## Rrn3, RRN3 homolog, RNA polymerase I transcription factor, Rattus norvegicus [B2GV13]

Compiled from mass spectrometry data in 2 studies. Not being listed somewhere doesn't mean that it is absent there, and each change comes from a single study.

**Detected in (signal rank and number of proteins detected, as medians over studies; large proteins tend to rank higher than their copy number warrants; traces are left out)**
primitive heart tube: #4200 of 7100 (1 study)
frontal cortex: #4600 of 6700 (1 study)
heart primordium: #4800 of 7200 (1 study)